Proteins in synaptosomes from postmortem human frontal cortex of control donors (rows 1–278 of 8367)

Synaptosomes are sealed nerve-terminal particles, often with attached postsynaptic membrane, isolated from brain tissue by homogenization and density centrifugation. These were prepared from postmortem frontal cortex of donors without neurodegenerative disease, as the reference group for a study of C9ORF72-linked frontotemporal dementia.

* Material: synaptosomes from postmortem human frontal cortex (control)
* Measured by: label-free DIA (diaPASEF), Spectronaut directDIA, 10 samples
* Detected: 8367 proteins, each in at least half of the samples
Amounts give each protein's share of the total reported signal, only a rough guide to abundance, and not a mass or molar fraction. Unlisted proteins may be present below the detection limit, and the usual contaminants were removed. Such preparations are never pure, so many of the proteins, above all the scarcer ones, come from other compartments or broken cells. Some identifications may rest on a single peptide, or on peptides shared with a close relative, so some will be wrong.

1. TUBA1B – Tubulin alpha-1B chain	1.9%, known location: cytoplasm and cytoskeleton
2. ACTB – Actin, cytoplasmic 1	1.3%, known location: cytoplasm and cytoskeleton
3. MBP – Myelin basic protein	1.1%, known location: myelin membrane and nucleus
4. TUBB4B – Tubulin beta-4B chain	1.1%, known location: cytoplasm and cytoskeleton
5. ATP1A1 – Sodium/potassium-transporting ATPase subunit alpha-1	1.1%, known location: cell membrane and basolateral cell membrane
6. TUBA4A – Tubulin alpha-4A chain	0.93%, known location: cytoplasm and cytoskeleton
7. DPYSL2 – Dihydropyrimidinase-related protein 2	0.84%, known location: cytoplasm and cytosol
8. ATP1B1 – Sodium/potassium-transporting ATPase subunit beta-1	0.81%, known location: cell membrane and apical cell membrane
9. ATP5F1A – ATP synthase F(1) complex subunit alpha, mitochondrial	0.72%, known location: mitochondrion and cell membrane
10. GAPDH – Glyceraldehyde-3-phosphate dehydrogenase	0.71%, known location: cytoplasm and cytosol
11. GNB2 – Guanine nucleotide-binding protein G(I)/G(S)/G(T) subunit beta-2	0.7%, known location: cytoplasm and perinuclear region
12. SYN1 – Synapsin-1	0.68%, known location: synapse and Golgi
13. CKB – Creatine kinase B-type	0.67%, known location: cytoplasm and cytosol
14. PLP1 – Myelin proteolipid protein	0.67%, known location: cell membrane and myelin membrane
15. GNAO1 – Guanine nucleotide-binding protein G(o) subunit alpha	0.61%, known location: cell membrane and membrane
16. ACO2 – Aconitate hydratase, mitochondrial	0.57%, known location: mitochondrion
17. TUBB2A – Tubulin beta-2A chain	0.57%, known location: cytoplasm and cytoskeleton
18. HBB – Hemoglobin subunit beta	0.56%
19. PKM – Pyruvate kinase PKM	0.56%, known location: cytoplasm and nucleus
20. STXBP1 – Syntaxin-binding protein 1	0.56%, known location: cytoplasm and cytosol
21. MDH2 – Malate dehydrogenase, mitochondrial	0.55%, known location: mitochondrion
22. TPPP – Tubulin polymerization-promoting protein	0.54%, known location: Golgi and cytoplasm
23. HBA1 – Hemoglobin subunit alpha	0.54%
24. TUBB3 – Tubulin beta-3 chain	0.53%, known location: cytoplasm and cytoskeleton
25. GNAI2 – Guanine nucleotide-binding protein G(i) subunit alpha-2	0.49%, known location: cytoplasm and cytoskeleton
26. ALDOA – Fructose-bisphosphate aldolase A	0.49%, known location: cytoplasm and myofibril
27. ATP1A3 – Sodium/potassium-transporting ATPase subunit alpha-3	0.46%, known location: cell membrane
28. YWHAG – 14-3-3 protein gamma	0.46%, known location: cytoplasm and cytosol
29. HSPA1A/HSPA1B – Heat shock 70 kDa protein 1A	0.43%, known location: cytoplasm and nucleus
30. CEND1 – Cell cycle exit and neuronal differentiation protein 1	0.42%, known location: membrane
31. ATP5PO – ATP synthase peripheral stalk subunit OSCP, mitochondrial	0.42%, known location: mitochondrion
32. GNB1 – Guanine nucleotide-binding protein G(I)/G(S)/G(T) subunit beta-1	0.42%
33. ATP5F1B – ATP synthase F(1) complex subunit beta, mitochondrial	0.41%, known location: mitochondrion
34. CNP – 2',3'-cyclic-nucleotide 3'-phosphodiesterase	0.4%, known location: membrane and melanosome
35. TUBB4A – Tubulin beta-4A chain	0.39%, known location: cytoplasm and cytoskeleton
36. ENO2 – Gamma-enolase	0.36%, known location: cytoplasm and cell membrane
37. TPI1 – Triosephosphate isomerase	0.35%, known location: cytoplasm
38. MDH1 – Malate dehydrogenase, cytoplasmic	0.35%, known location: cytoplasm and cytosol
39. CKMT1A – Creatine kinase U-type, mitochondrial	0.35%, known location: mitochondrion
40. DNM1 – Dynamin-1	0.34%, known location: cell membrane and membrane
41. PRDX1 – Peroxiredoxin-1	0.34%, known location: cytoplasm and melanosome
42. PACSIN1 – Protein kinase C and casein kinase substrate in neurons protein 1	0.33%, known location: cytoplasm and cell projection
43. PEBP1 – Phosphatidylethanolamine-binding protein 1	0.33%, known location: cytoplasm
44. MAPT – Microtubule-associated protein tau	0.32%, known location: cytoplasm and cytosol
45. GOT2 – Aspartate aminotransferase, mitochondrial	0.32%, known location: mitochondrion and cell membrane
46. SLC25A6 – ADP/ATP translocase 3	0.31%, known location: mitochondrion and membrane
47. EEF1A1 – Elongation factor 1-alpha 1	0.31%, known location: cytoplasm and nucleus
48. GPM6A – Neuronal membrane glycoprotein M6-a	0.31%, known location: cell membrane and cell projection
49. GLUD1 – Glutamate dehydrogenase 1, mitochondrial	0.31%, known location: mitochondrion and endoplasmic reticulum
50. LDHA – L-lactate dehydrogenase A chain	0.3%, known location: cytoplasm
51. TUBB – Tubulin beta chain	0.3%, known location: cytoplasm and cytoskeleton
52. CLTC – Clathrin heavy chain 1	0.3%, known location: cytoplasmic vesicle membrane and membrane
53. YWHAZ – 14-3-3 protein zeta/delta	0.3%, known location: cytoplasm and melanosome
54. TUBB1 – Tubulin beta-1 chain	0.29%, known location: cytoplasm and cytoskeleton
55. HK1 – Hexokinase-1	0.29%, known location: mitochondrion and cytoplasm
56. CAMK2A – Calcium/calmodulin-dependent protein kinase type II subunit alpha	0.28%, known location: synapse and postsynaptic density
57. SYT1 – Synaptotagmin-1	0.28%, known location: cytoplasmic vesicle and secretory vesicle membrane
58. CYCS – Cytochrome c	0.27%, known location: mitochondrion
59. GLUL – Glutamine synthetase	0.26%, known location: cytoplasm and cytosol
60. PGK1 – Phosphoglycerate kinase 1	0.26%, known location: cytoplasm and cytosol
61. SYP – Synaptophysin	0.26%, known location: cytoplasmic vesicle and secretory vesicle
62. COX6C – Cytochrome c oxidase subunit 6C	0.26%, known location: mitochondrion
63. VDAC2 – Non-selective voltage-gated ion channel VDAC2	0.26%, known location: mitochondrion and membrane
64. NDUFB9 – NADH dehydrogenase [ubiquinone] 1 beta subcomplex subunit 9	0.26%, known location: mitochondrion
65. YWHAB – 14-3-3 protein beta/alpha	0.26%, known location: cytoplasm and melanosome
66. SPTBN1 – Spectrin beta chain, non-erythrocytic 1	0.25%, known location: cytoplasm and cytoskeleton
67. SPTAN1 – Spectrin alpha chain, non-erythrocytic 1	0.25%, known location: cytoplasm and cytoskeleton
68. HSPD1 – 60 kDa heat shock protein, mitochondrial	0.25%, known location: mitochondrion
69. ENO1 – Alpha-enolase	0.24%, known location: cytoplasm and cell membrane
70. LDHB – L-lactate dehydrogenase B chain	0.24%, known location: cytoplasm and mitochondrion
71. STX1B – Syntaxin-1B	0.24%, known location: membrane and nucleus
72. VDAC1 – Non-selective voltage-gated ion channel VDAC1	0.23%, known location: mitochondrion and cell membrane
73. HSPA8 – Heat shock cognate 71 kDa protein	0.23%, known location: cytoplasm and melanosome
74. NDUFA4 – Cytochrome c oxidase subunit NDUFA4	0.22%, known location: mitochondrion
75. PDHA1 – Pyruvate dehydrogenase E1 component subunit alpha, somatic form, mitochondrial	0.22%, known location: mitochondrion
76. GFAP – Glial fibrillary acidic protein	0.22%, known location: cytoplasm
77. PPIA – Peptidyl-prolyl cis-trans isomerase A	0.22%, known location: cytoplasm and secreted
78. NSF – Vesicle-fusing ATPase	0.22%, known location: cytoplasm
79. HSP90AB1 – Heat shock protein HSP 90-beta	0.21%, known location: cytoplasm and melanosome
80. H1-4 – Histone H1.4	0.21%, known location: nucleus and chromosome
81. ATP6V1B2 – V-type proton ATPase subunit B, brain isoform	0.21%, known location: apical cell membrane and melanosome
82. HSPE1 – 10 kDa heat shock protein, mitochondrial	0.2%, known location: mitochondrion
83. SNCA – Alpha-synuclein	0.2%, known location: cytoplasm and membrane
84. NEFM – Neurofilament medium polypeptide	0.2%, known location: cytoplasm and cytoskeleton
85. ATP5ME – ATP synthase F(0) complex subunit e, mitochondrial	0.2%, known location: mitochondrion
86. ALDOC – Fructose-bisphosphate aldolase C	0.2%
87. GDI1 – Rab GDP dissociation inhibitor alpha	0.2%, known location: cytoplasm and Golgi
88. VAMP2 – Vesicle-associated membrane protein 2	0.19%, known location: cytoplasmic vesicle and secretory vesicle
89. MAP6 – Microtubule-associated protein 6	0.19%, known location: cytoplasm and cytoskeleton
90. NEFL – Neurofilament light polypeptide	0.19%, known location: cell projection and axon
91. CS – Citrate synthase, mitochondrial	0.19%, known location: mitochondrion
92. NCAM1 – Neural cell adhesion molecule 1	0.19%, known location: cell membrane and secreted
93. RAB3A – Ras-related protein Rab-3A	0.19%, known location: cytoplasm and cytosol
94. HSPA9 – Stress-70 protein, mitochondrial	0.19%, known location: mitochondrion and nucleus
95. ATP5F1E – ATP synthase F(1) complex subunit epsilon, mitochondrial	0.19%, known location: mitochondrion
96. SLC25A4 – ADP/ATP translocase 1	0.19%, known location: mitochondrion and membrane
97. SDHB – Succinate dehydrogenase [ubiquinone] iron-sulfur subunit, mitochondrial	0.18%, known location: mitochondrion
98. SUCLG1 – Succinate--CoA ligase [ADP/GDP-forming] subunit alpha, mitochondrial	0.18%, known location: mitochondrion
99. VCAN – Versican core protein	0.18%, known location: secreted and extracellular space
100. PPP3CA – Protein phosphatase 3 catalytic subunit alpha	0.18%, known location: cytoplasm and cell membrane
101. ATP6V1G2 – V-type proton ATPase subunit G 2	0.18%, known location: melanosome and cytoplasmic vesicle
102. SEPTIN7 – Septin-7	0.18%, known location: cytoplasm and chromosome
103. ENO3 – Beta-enolase	0.18%, known location: cytoplasm
104. HSPA2 – Heat shock-related 70 kDa protein 2	0.18%, known location: cytoplasm and cytoskeleton
105. STX1A – Syntaxin-1A	0.18%, known location: cytoplasmic vesicle and secretory vesicle
106. SLC25A3 – Solute carrier family 25 member 3	0.18%, known location: mitochondrion
107. PGAM1 – Phosphoglycerate mutase 1	0.17%
108. DDAH1 – N(G),N(G)-dimethylarginine dimethylaminohydrolase 1	0.17%
109. SEPTIN5 – Septin-5	0.17%, known location: cytoplasm and cytoskeleton
110. IGSF8 – Immunoglobulin superfamily member 8	0.17%, known location: cell membrane
111. SOD2 – Superoxide dismutase [Mn], mitochondrial	0.17%, known location: mitochondrion
112. CRMP1 – Dihydropyrimidinase-related protein 1	0.17%, known location: cytoplasm and cytoskeleton
113. CNTN1 – Contactin-1	0.17%, known location: cell membrane
114. DNM3 – Dynamin-3	0.17%, known location: cytoplasm and cytoskeleton
115. GPI – Glucose-6-phosphate isomerase	0.17%, known location: cytoplasm and secreted
116. IDH2 – Isocitrate dehydrogenase [NADP], mitochondrial	0.16%, known location: mitochondrion
117. ANK2 – Ankyrin-2	0.16%, known location: cytoplasm and cytoskeleton
118. PDIA3 – Protein disulfide-isomerase A3	0.16%, known location: endoplasmic reticulum and melanosome
119. NDUFS5 – NADH dehydrogenase [ubiquinone] iron-sulfur protein 5	0.16%, known location: mitochondrion
120. SLC1A2 – Excitatory amino acid transporter 2	0.16%, known location: cell membrane
121. NFASC – Neurofascin	0.16%, known location: cell membrane and cell junction
122. TUFM – Elongation factor Tu, mitochondrial	0.15%, known location: mitochondrion
123. RAC1 – Ras-related C3 botulinum toxin substrate 1	0.15%, known location: cell membrane and melanosome
124. SH3GL1 – Endophilin-A2	0.15%, known location: cytoplasm and early endosome membrane
125. CFL2 – Cofilin-2	0.15%, known location: nucleus and cytoplasm
126. ALB – Albumin	0.15%, known location: secreted
127. TNR – Tenascin-R	0.15%, known location: secreted and extracellular space
128. CAMK2B – Calcium/calmodulin-dependent protein kinase type II subunit beta	0.15%, known location: cytoplasm and cytoskeleton
129. ATP6V1E1 – V-type proton ATPase subunit E 1	0.15%, known location: apical cell membrane and cytoplasmic vesicle
130. DLD – Dihydrolipoyl dehydrogenase, mitochondrial	0.15%, known location: mitochondrion and nucleus
131. GOT1 – Aspartate aminotransferase, cytoplasmic	0.15%, known location: cytoplasm
132. MAP1LC3A – Microtubule-associated protein 1 light chain 3 alpha	0.15%, known location: cytoplasmic vesicle and autophagosome membrane
133. NDUFA8 – NADH dehydrogenase [ubiquinone] 1 alpha subcomplex subunit 8	0.15%, known location: mitochondrion
134. MAP1B – Microtubule-associated protein 1B	0.15%, known location: cytoplasm and cytoskeleton
135. ATP2B2 – Plasma membrane calcium-transporting ATPase 2	0.14%, known location: cell membrane and synapse
136. ATP1A2 – Sodium/potassium-transporting ATPase subunit alpha-2	0.14%, known location: membrane and cell membrane
137. YWHAE – 14-3-3 protein epsilon	0.14%, known location: nucleus and cytoplasm
138. CFL1 – Cofilin-1	0.14%, known location: nucleus and cytoplasm
139. GAP43 – Neuromodulin	0.14%, known location: cell membrane and cell projection
140. HBG1 – Hemoglobin subunit gamma-1	0.14%
141. PRDX3 – Thioredoxin-dependent peroxide reductase, mitochondrial	0.14%, known location: mitochondrion and cytoplasm
142. GDI2 – Rab GDP dissociation inhibitor beta	0.14%, known location: cytoplasm and membrane
143. HSP90AA1 – Heat shock protein HSP 90-alpha	0.14%, known location: nucleus and cytoplasm
144. SYNGR3 – Synaptogyrin-3	0.13%, known location: cytoplasmic vesicle and secretory vesicle
145. CD47 – Leukocyte surface antigen CD47	0.13%, known location: cell membrane
146. ALDH6A1 – Methylmalonate-semialdehyde/malonate-semialdehyde dehydrogenase [acylating], mitochondrial	0.13%, known location: mitochondrion
147. COX4I1 – Cytochrome c oxidase subunit 4 isoform 1, mitochondrial	0.13%, known location: mitochondrion
148. GNAI1 – Guanine nucleotide-binding protein G(i) subunit alpha-1	0.13%, known location: nucleus and cytoplasm
149. SYN2 – Synapsin-2	0.13%, known location: synapse
150. TUBA3E – Tubulin alpha-3E chain	0.13%, known location: cytoplasm and cytoskeleton
151. PRNP – Major prion protein	0.13%, known location: cell membrane and Golgi
152. SHROOM3 – Protein Shroom3	0.13%, known location: cell junction and adherens junction
153. ATP5F1C – ATP synthase F(1) complex subunit gamma, mitochondrial	0.13%, known location: mitochondrion
154. UCHL1 – Ubiquitin carboxyl-terminal hydrolase isozyme L1	0.13%, known location: cytoplasm and endoplasmic reticulum
155. PRDX6 – Peroxiredoxin-6	0.13%, known location: cytoplasm and lysosome
156. NDUFB10 – NADH dehydrogenase [ubiquinone] 1 beta subcomplex subunit 10	0.12%, known location: mitochondrion
157. CLTCL1 – Clathrin heavy chain 2	0.12%, known location: cytoplasmic vesicle membrane and membrane
158. INA – Alpha-internexin	0.12%
159. PRDX2 – Peroxiredoxin-2	0.12%, known location: cytoplasm
160. EPB41L3 – Band 4.1-like protein 3	0.12%, known location: cytoplasm and cytoskeleton
161. SNCB – Beta-synuclein	0.12%, known location: cytoplasm
162. CSRP1 – Cysteine and glycine-rich protein 1	0.12%, known location: nucleus
163. ATP6V1A – V-type proton ATPase catalytic subunit A	0.12%, known location: cytoplasm and cytosol
164. SNAP25 – Synaptosomal-associated protein 25	0.12%, known location: cytoplasm and perinuclear region
165. THY1 – Thy-1 membrane glycoprotein	0.12%, known location: cell membrane
166. MAPRE3 – Microtubule-associated protein RP/EB family member 3	0.12%, known location: cytoplasm and cytoskeleton
167. SIRPA – Tyrosine-protein phosphatase non-receptor type substrate 1	0.11%, known location: membrane
168. MOG – Myelin-oligodendrocyte glycoprotein	0.11%, known location: cell membrane
169. SEPTIN11 – Septin-11	0.11%, known location: cytoplasm and cytoskeleton
170. VSNL1 – Visinin-like protein 1	0.11%
171. ALDH5A1 – Succinate-semialdehyde dehydrogenase, mitochondrial	0.11%, known location: mitochondrion
172. ATP5MF – ATP synthase F(0) complex subunit f, mitochondrial	0.11%, known location: mitochondrion
173. ANK3 – Ankyrin-3	0.11%, known location: cytoplasm and cytoskeleton
174. TKT – Transketolase	0.11%
175. NDUFA12 – NADH dehydrogenase [ubiquinone] 1 alpha subcomplex subunit 12	0.11%, known location: mitochondrion
176. SV2A – Synaptic vesicle glycoprotein 2A	0.11%, known location: presynapse and cytoplasmic vesicle
177. AMPH – Amphiphysin	0.11%, known location: cytoplasmic vesicle and secretory vesicle
178. ARF1 – ADP-ribosylation factor 1	0.11%, known location: Golgi and synapse
179. RPS27A – Ubiquitin-ribosomal protein eS31 fusion protein	0.11%, known location: cytoplasm and nucleus
180. MAP2 – Microtubule-associated protein 2	0.11%, known location: cytoplasm and cytoskeleton
181. RHOC – Rho-related GTP-binding protein RhoC	0.11%, known location: cell membrane and cleavage furrow
182. PFN2 – Profilin-2	0.11%, known location: cytoplasm and cytoskeleton
183. MT-CO2 – Cytochrome c oxidase subunit 2	0.11%, known location: mitochondrion
184. DCLK1 – Serine/threonine-protein kinase DCLK1	0.1%
185. AP2M1 – AP-2 complex subunit mu	0.1%, known location: cell membrane and membrane
186. LSAMP – Limbic system-associated membrane protein	0.1%, known location: cell membrane
187. ATP6V0D1 – V-type proton ATPase subunit d 1	0.1%, known location: membrane and lysosome
188. DPYSL3 – Dihydropyrimidinase-related protein 3	0.1%, known location: cytoplasm and cell projection
189. PARK7 – Parkinson disease protein 7	0.1%, known location: cell membrane and cytoplasm
190. NDUFB4 – NADH dehydrogenase [ubiquinone] 1 beta subcomplex subunit 4	0.1%, known location: mitochondrion
191. ALDH2 – Aldehyde dehydrogenase, mitochondrial	0.1%, known location: mitochondrion
192. BASP1 – Brain acid soluble protein 1	0.1%, known location: cell membrane and cell projection
193. ATP5IF1 – ATPase inhibitor, mitochondrial	0.1%, known location: mitochondrion
194. HSPA5 – Endoplasmic reticulum chaperone BiP	0.1%, known location: endoplasmic reticulum and melanosome
195. ATP2B4 – Plasma membrane calcium-transporting ATPase 4	0.1%, known location: cell membrane and cell projection
196. ACAT1 – Acetyl-CoA acetyltransferase, mitochondrial	0.099%, known location: mitochondrion
197. UQCRFS1 – Cytochrome b-c1 complex subunit Rieske, mitochondrial	0.098%, known location: mitochondrion
198. PDHB – Pyruvate dehydrogenase E1 component subunit beta, mitochondrial	0.098%, known location: mitochondrion
199. IDH3A – Isocitrate dehydrogenase [NAD] subunit alpha, mitochondrial	0.098%, known location: mitochondrion
200. COX7A2 – Cytochrome c oxidase subunit 7A2, mitochondrial	0.096%, known location: mitochondrion
201. CTSD – Cathepsin D	0.096%, known location: lysosome and melanosome
202. UQCRB – Cytochrome b-c1 complex subunit 7	0.095%, known location: mitochondrion
203. HADHA – Trifunctional enzyme subunit alpha, mitochondrial	0.095%, known location: mitochondrion
204. SFXN1 – Sideroflexin-1	0.095%, known location: mitochondrion
205. CALM1/CALM2/CALM3 – Calmodulin-1	0.094%, known location: cytoplasm and cytoskeleton
206. NDUFA13 – NADH dehydrogenase [ubiquinone] 1 alpha subcomplex subunit 13	0.094%, known location: mitochondrion and nucleus
207. CYC1 – Cytochrome c1, heme protein, mitochondrial	0.094%, known location: mitochondrion
208. HADHB – Trifunctional enzyme subunit beta, mitochondrial	0.093%, known location: mitochondrion and endoplasmic reticulum
209. SNAP91 – Clathrin coat assembly protein AP180	0.092%, known location: cell membrane and membrane
210. BCAN – Brevican core protein	0.091%, known location: secreted and extracellular space
211. PRDX5 – Peroxiredoxin-5, mitochondrial	0.091%, known location: mitochondrion and cytoplasm
212. CNDP2 – Cytosolic non-specific dipeptidase	0.09%, known location: cytoplasm
213. CBR1 – Carbonyl reductase [NADPH] 1	0.09%, known location: cytoplasm
214. COX6B1 – Cytochrome c oxidase subunit 6B1	0.09%, known location: mitochondrion
215. FSCN1 – Fascin	0.09%, known location: cytoplasm and cytosol
216. ADD2 – Beta-adducin	0.089%, known location: cytoplasm and cytoskeleton
217. PPT1 – Palmitoyl-protein thioesterase 1	0.089%, known location: lysosome and secreted
218. AP1B1 – AP-1 complex subunit beta-1	0.089%, known location: Golgi and cytoplasmic vesicle
219. PHB1 – Prohibitin 1	0.089%, known location: mitochondrion and nucleus
220. ATP6V0A1 – V-type proton ATPase 116 kDa subunit a 1	0.089%, known location: cytoplasmic vesicle and clathrin-coated vesicle membrane
221. OXCT1 – Succinyl-CoA:3-ketoacid coenzyme A transferase 1, mitochondrial	0.089%, known location: mitochondrion
222. BSN – Protein bassoon	0.088%, known location: cytoplasm and presynaptic active zone
223. MAP1A – Microtubule-associated protein 1A	0.088%, known location: cytoplasm and cytoskeleton
224. PHB2 – Prohibitin-2	0.088%, known location: mitochondrion and cytoplasm
225. RTN3 – Reticulon-3	0.088%, known location: endoplasmic reticulum and Golgi
226. AP2A1 – AP-2 complex subunit alpha-1	0.088%, known location: cell membrane and membrane
227. NME2 – Nucleoside diphosphate kinase B	0.088%, known location: cytoplasm and cell projection
228. PRKCB – Protein kinase C beta type	0.087%, known location: cytoplasm and nucleus
229. SDHA – Succinate dehydrogenase [ubiquinone] flavoprotein subunit, mitochondrial	0.086%, known location: mitochondrion
230. SYNGR1 – Synaptogyrin-1	0.086%, known location: cytoplasmic vesicle and secretory vesicle
231. AK5 – Adenylate kinase isoenzyme 5	0.086%, known location: cytoplasm
232. OPCML – Opioid-binding protein/cell adhesion molecule	0.086%, known location: cell membrane
233. SLC25A22 – Mitochondrial glutamate carrier 1	0.086%, known location: mitochondrion
234. NDUFV1 – NADH dehydrogenase [ubiquinone] flavoprotein 1, mitochondrial	0.086%, known location: mitochondrion
235. RPH3A – Rabphilin-3A	0.086%, known location: cytoplasmic vesicle and secretory vesicle
236. NDUFA10 – NADH dehydrogenase [ubiquinone] 1 alpha subcomplex subunit 10, mitochondrial	0.085%, known location: mitochondrion
237. HAPLN2 – Hyaluronan and proteoglycan link protein 2	0.085%, known location: secreted and extracellular space
238. AP2B1 – AP-2 complex subunit beta	0.085%, known location: cell membrane and membrane
239. ATP6V1D – V-type proton ATPase subunit D	0.084%, known location: membrane and cytoplasmic vesicle
240. PURA – Transcriptional activator protein Pur-alpha	0.083%, known location: nucleus
241. NAPB – Beta-soluble NSF attachment protein	0.083%, known location: membrane
242. DLST – Dihydrolipoyllysine-residue succinyltransferase component of 2-oxoglutarate dehydrogenase complex, mitochondrial	0.083%, known location: mitochondrion and nucleus
243. SSBP1 – Single-stranded DNA-binding protein, mitochondrial	0.083%, known location: mitochondrion
244. ATP5MG – ATP synthase F(0) complex subunit g, mitochondrial	0.082%, known location: mitochondrion
245. RAN – GTP-binding nuclear protein Ran	0.082%, known location: nucleus and cytoplasm
246. NDUFS1 – NADH-ubiquinone oxidoreductase 75 kDa subunit, mitochondrial	0.081%, known location: mitochondrion
247. RAB1B – Ras-related protein Rab-1B	0.081%, known location: cytoplasm and membrane
248. ASPDH – Aspartate dehydrogenase domain-containing protein	0.08%
249. TRIOBP – TRIO and F-actin-binding protein	0.079%, known location: nucleus and cytoplasm
250. AP2A2 – AP-2 complex subunit alpha-2	0.079%, known location: cell membrane and membrane
251. YWHAH – 14-3-3 protein eta	0.079%
252. UQCRC2 – Cytochrome b-c1 complex subunit 2, mitochondrial	0.079%, known location: mitochondrion
253. VDAC3 – Non-selective voltage-gated ion channel VDAC3	0.079%, known location: mitochondrion and membrane
254. RDX – Radixin	0.078%, known location: cell membrane and cytoplasm
255. STXBP2 – Syntaxin-binding protein 2	0.078%
256. PYGB – Glycogen phosphorylase, brain form	0.077%
257. ATP1B2 – Sodium/potassium-transporting ATPase subunit beta-2	0.077%, known location: cell membrane
258. NDUFS7 – NADH dehydrogenase [ubiquinone] iron-sulfur protein 7, mitochondrial	0.077%, known location: mitochondrion
259. LANCL1 – Glutathione S-transferase LANCL1	0.077%, known location: cytoplasm and cell membrane
260. ATP5PD – ATP synthase peripheral stalk subunit d, mitochondrial	0.077%, known location: mitochondrion
261. NDUFS3 – NADH dehydrogenase [ubiquinone] iron-sulfur protein 3, mitochondrial	0.076%, known location: mitochondrion
262. NCAN – Neurocan core protein	0.076%, known location: secreted
263. YWHAQ – 14-3-3 protein theta	0.076%, known location: cytoplasm
264. SLC25A11 – Mitochondrial 2-oxoglutarate/malate carrier protein	0.076%, known location: mitochondrion
265. CDC42 – Cell division control protein 42 homolog	0.076%, known location: cell membrane and cytoplasm
266. MAOB – Amine oxidase [flavin-containing] B	0.076%, known location: mitochondrion
267. DNM2 – Dynamin-2	0.075%, known location: cytoplasm and cytoskeleton
268. SEPTIN3 – Neuronal-specific septin-3	0.075%, known location: cytoplasm and cytoskeleton
269. SH3GL2 – Endophilin-A1	0.075%, known location: cytoplasm and membrane
270. HSPA12A – Heat shock 70 kDa protein 12A	0.075%, known location: cytoplasm and nucleus
271. ETFB – Electron transfer flavoprotein subunit beta	0.074%, known location: mitochondrion
272. CRYM – Ketimine reductase mu-crystallin	0.073%, known location: cytoplasm
273. NDUFA2 – NADH dehydrogenase [ubiquinone] 1 alpha subcomplex subunit 2	0.073%, known location: mitochondrion
274. DSTN – Destrin	0.073%
275. ANXA6 – Annexin A6	0.073%, known location: cytoplasm and melanosome
276. DMTN – Dematin	0.072%, known location: cytoplasm and cytosol
277. TMOD2 – Tropomodulin-2	0.072%, known location: cytoplasm and cytoskeleton
278. NDUFB6 – NADH dehydrogenase [ubiquinone] 1 beta subcomplex subunit 6	0.072%, known location: mitochondrion

Presynaptic proteins such as synapsin-1, syntaxin-binding protein 1 and dynamin-1 rank high alongside tubulins, Na+/K+-ATPase subunits and mitochondrial enzymes, which fits a nerve-terminal preparation. Myelin basic protein, proteolipid protein and CNP are also prominent, showing that myelin membranes co-purify. Hemoglobin chains come from blood remaining in the postmortem tissue.